Protein content of untreated primary human brain microvascular endothelial cells [1-347 of 4866]

Primary human brain microvascular endothelial cells, which line the capillaries that form the blood–brain barrier, were grown on collagen-coated plates in endothelial growth medium. These untreated cells received only the water vehicle and served as the baseline in an experiment testing the herbicide paraquat. Proteins were measured by data-independent acquisition mass spectrometry of whole-cell digests.

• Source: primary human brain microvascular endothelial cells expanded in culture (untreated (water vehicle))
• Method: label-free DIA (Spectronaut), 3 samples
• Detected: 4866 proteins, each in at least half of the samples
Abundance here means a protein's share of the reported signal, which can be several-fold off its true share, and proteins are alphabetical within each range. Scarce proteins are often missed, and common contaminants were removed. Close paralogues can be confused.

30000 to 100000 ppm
VIM [P08670].

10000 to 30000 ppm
Actin, cytoplasmic 2 (ACTG1) [P63261]; Annexin A2 (ANXA2) [P07355]; Elongation factor 1-alpha 1 (EEF1A1) [P68104]; HIST1H4A [_VFLENVIR_.2]; HIST2H2AC [_AGLQFPVGR_.2]; Heat shock protein HSP 90-beta (HSP90AB1) [P08238]; Tubulin alpha-1B chain (TUBA1B) [P68363]; Tubulin beta-4B chain (TUBB4B) [P68371].

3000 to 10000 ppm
ACTN4 [O43707]; AHNAK [Q09666]; ANXA1 [P04083]; ANXA5 [P08758]; ATP5A1 [_VLSIGDGIAR_.2]; ATP5B [_VVDLLAPYAK_.2]; CLTC [Q00610]; DYNC1H1 [Q14204]; EEF2 [P13639]; ENO1 [P06733]; FASN [P49327]; FLNA [P21333]; FLNB [O75369]; GAPDH [P04406]; HIST1H2BJ [_LLLPGELAK_.2].
HIST2H3A [_STELLIR_.2]; HNRNPK [P61978]; HSP90AA1 [P07900]; HSP90B1 [P14625]; HSPA1A/HSPA1B [P0DMV8]; HSPA5 [P11021]; HSPA8 [P11142]; HSPB1 [P04792]; HSPD1 [P10809]; LDHA [P00338]; LGALS1 [P09382]; LMNA [P02545]; MSN [P26038]; MYH9 [P35579]; NES [P48681].
P4HB [P07237]; PDIA3 [P30101]; PKM [P14618]; PLEC [Q15149]; PPIA [P62937]; PRDX1 [Q06830]; RDX [P35241]; RPS3 [P23396]; TGM2 [P21980]; TLN1 [Q9Y490]; TPI1 [P60174]; TXNDC5 [Q8NBS9]; VCP [P55072].

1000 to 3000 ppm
ACLY [P53396]; ACTN1 [P12814]; ALDOA [P04075]; ANPEP [P15144]; ANXA6 [P08133]; CALR [P27797]; CANX [P27824]; CAVIN1 [Q6NZI2]; CCT2 [P78371]; CCT3 [P49368]; CCT4 [P50991]; CCT8 [P50990]; CFL1 [P23528]; CKAP4 [Q07065]; CLIC1 [O00299]; COPA [P53621]; DDX39A [O00148]; DDX3X [O00571]; DDX5 [P17844]; DHX9 [Q08211]; EEF1G [P26641]; EFTUD2 [Q15029]; EIF4A1 [P60842]; ENO3 [P13929]; FKBP1A [P62942]; FLNC [Q14315].
FSCN1 [Q16658]; G6PD [P11413]; GANAB [Q14697]; GDI2 [P50395]; GSTO1 [P78417]; GSTP1 [P09211]; HIST1H1C [_KASGPPVSELITK_.3]; HIST1H2BK [_ESYSVYVYK_.2]; HNRNPA1 [P09651]; HNRNPA2B1 [P22626]; HNRNPC [P07910]; HNRNPH1 [P31943]; HNRNPM [P52272]; HNRNPU [Q00839]; HSPA9 [P38646]; HSPE1 [P61604]; HSPG2 [P98160]; HYOU1 [Q9Y4L1]; ILF3 [Q12906]; IQGAP1 [P46940]; ITGA5 [P08648]; ITGB1 [P05556]; KRT7 [P08729]; LDHB [P07195]; MCAM [P43121]; MDH2 [P40926].
MIF [P14174]; MVP [Q14764]; MYH10 [P35580]; MYL6 [P60660]; MYOF [Q9NZM1]; NCL [P19338]; NME2 [P22392]; PABPC1 [P11940]; PDIA4 [P13667]; PDIA6 [Q15084]; PFKP [Q01813]; PFN1 [P07737]; PGD [P52209]; PGK1 [P00558]; PHB [_FDAGELITQR_.2]; PLS3 [P13797]; PNP [P00491]; POTEJ [P0CG39]; PPIB [P23284]; PRDX6 [P30041]; PRKDC [P78527]; RACK1 [P63244]; RAN [P62826]; RPL12 [P30050]; RPL4 [P36578]; RPL7 [P18124].
RPLP0 [P05388]; RPLP2 [P05387]; RPN1 [P04843]; RPS13 [P62277]; RPS15A [P62244]; RPS16 [P62249]; RPS18 [P62269]; RPS19 [P39019]; RPS25 [P62851]; RPS27A [P62979]; RPS3A [P61247]; RPS4X [P62701]; RPS8 [P62241]; RPS9 [P46781]; RPSA [P08865]; S100A6 [P06703]; SERPINH1 [P50454]; SLC25A5 [P05141]; SND1 [Q7KZF4]; SPTAN1 [Q13813]; SPTBN1 [Q01082]; STIP1 [P31948]; STMN1 [P16949]; TAGLN2 [P37802]; TCP1 [P17987]; THBS1 [P07996].
TKT [P29401]; TPM2 [P07951]; TUBB6 [Q9BUF5]; TUFM [P49411]; UBA1 [P22314]; VCL [P18206]; WDR1 [O75083]; XRCC5 [P13010]; XRCC6 [P12956]; YWHAB [P31946]; YWHAE [P62258]; YWHAZ [P63104].

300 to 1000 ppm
ACTR3 [P61158]; AHCY [P23526]; AKR1B1 [P15121]; ARCN1 [P48444]; ARF1 [P84077]; ARF4 [P18085]; ARPC2 [O15144]; ARPC4 [P59998]; ATP1A1 [P05023]; ATP5O [_LVRPPVQVYGIEGR_.3]; CAD [P27708]; CALM1/CALM2/CALM3 [P0DP23]; CALU [O43852]; CAND1 [Q86VP6]; CAP1 [Q01518]; CAPN1 [P07384]; CAPN2 [P17655]; CAPNS1 [P04632]; CAPZB [P47756]; CAV1 [Q03135]; CCT5 [P48643]; CCT6A [P40227]; CCT7 [Q99832]; CD59 [P13987]; CFL2 [Q9Y281]; COL18A1 [P39060]; COPB1 [P53618]; COPB2 [P35606]; CS [O75390].
CTNNA1 [P35221]; CTNND1 [O60716]; CTSB [P07858]; DARS [_VFSIGPVFR_.2]; DDB1 [Q16531]; DDOST [P39656]; DDX1 [Q92499]; DHX15 [O43143]; DPYSL2 [Q16555]; EEF1D [P29692]; EHD2 [Q9NZN4]; EHD4 [Q9H223]; EIF3A [Q14152]; EIF3B [P55884]; EIF3C [Q99613]; EIF4G1 [Q04637]; EIF5A [P63241]; EPRS [_VAVQGDVVR_.2]; ESYT1 [Q9BSJ8]; FN1 [P02751]; FUBP1 [Q96AE4]; GLO1 [Q04760]; GLUD1 [P00367]; GNAI2 [P04899]; GOT2 [P00505]; GPI [P06744]; GPX1 [P07203]; HADHA [P40939]; HADHB [P55084].
HARS [_DQGGELLSLR_.2]; HDLBP [Q00341]; HIST1H1B [_ALAAGGYDVEK_.2]; HK1 [P19367]; HMGB1 [P09429]; HNRNPA3 [P51991]; HNRNPDL [O14979]; HNRNPR [O43390]; HSPA4 [P34932]; HSPH1 [Q92598]; IARS [_LYLINSPVVR_.2]; IDH1 [O75874]; IDH2 [P48735]; ILF2 [Q12905]; KHSRP [Q92945]; KPNB1 [Q14974]; LMAN2 [Q12907]; LRPPRC [P42704]; LRRC59 [Q96AG4]; MACF1 [_ALLELVPWR_.2]; MAP1B [P46821]; MAP4 [P27816]; MATR3 [P43243]; MTHFD1 [P11586]; MYL12B/MYL12A [O14950]; MYL6B [P14649]; MYO1C [O00159]; NAMPT [P43490]; NAP1L1 [P55209].
NONO [Q15233]; NPEPPS [P55786]; NPM1 [P06748]; NQO1 [P15559]; PA2G4 [Q9UQ80]; PARK7 [Q99497]; PCBP1 [Q15365]; PCBP2 [Q15366]; PDCD6IP [Q8WUM4]; PEBP1 [P30086]; PGAM1 [P18669]; PHB2 [Q99623]; PPP1CA [P62136]; PRDX2 [P32119]; PRPF8 [Q6P2Q9]; PSMB1 [P20618]; PSMC2 [P35998]; PSMD1 [Q99460]; PSMD2 [Q13200]; PTGES3 [Q15185]; PYGB [P11216]; QARS [_LAWGQPVGLR_.2]; RAB11B [Q15907]; RAB7A [P51149]; RAC1 [P63000]; RARS [_STIIGESISR_.2]; RCN1 [Q15293]; RHOC [P08134]; RNH1 [P13489].
RPL10A [P62906]; RPL11 [P62913]; RPL13 [P26373]; RPL13A [P40429]; RPL14 [P50914]; RPL15 [P61313]; RPL18 [Q07020]; RPL18A [Q02543]; RPL23 [P62829]; RPL26L1 [Q9UNX3]; RPL27 [P61353]; RPL27A [P46776]; RPL3 [P39023]; RPL30 [P62888]; RPL31 [P62899]; RPL38 [P63173]; RPL5 [P46777]; RPL6 [Q02878]; RPL7A [P62424]; RPL8 [P62917]; RPS11 [P62280]; RPS12 [P25398]; RPS14 [P62263]; RPS2 [P15880]; RPS20 [P60866]; RPS21 [P63220]; RPS28 [P62857]; RPS5 [P46782]; RPS6 [P62753].
RPS7 [P62081]; RRBP1 [Q9P2E9]; RTN4 [Q9NQC3]; RUVBL2 [Q9Y230]; SARS [_VLDLDLFR_.2]; SEC31A [O94979]; SF3B3 [Q15393]; SFPQ [P23246]; SH3BGRL3 [Q9H299]; SHMT2 [P34897]; SLC25A3 [Q00325]; SNRNP200 [O75643]; SRSF1 [Q07955]; SRSF3 [P84103]; TALDO1 [P37837]; TARS [_NELSGALTGLTR_.2]; TMPO [_YGVNPGPIVGTTR_.2]; TMSB4X [P62328]; TPM3 [P06753]; TPM4 [P67936]; TRIM28 [Q13263]; TUBA3C [P0DPH7]; TUBB [P07437]; TUBB3 [Q13509]; TXNRD1 [Q16881]; UBE2N [P61088]; UCHL1 [P09936]; VARS [_SSAQDPQAVLGALGR_.2]; VAT1 [Q99536].
VDAC1 [P21796]; VDAC2 [P45880]; XPNPEP3 [Q9NQH7]; YWHAQ [P27348]; ZYX [Q15942].

Cytoskeletal proteins lead the list, with vimentin, cytoplasmic actin, tubulins, filamins, plectin and non-muscle myosin-9, as expected for cultured endothelial cells. Annexins A2 and A5, galectin-1 and transglutaminase 2, all prominent in endothelium, rank high alongside ER chaperones such as BiP, endoplasmin and protein disulfide-isomerases. Nestin is also abundant, which fits proliferating endothelial cells in culture.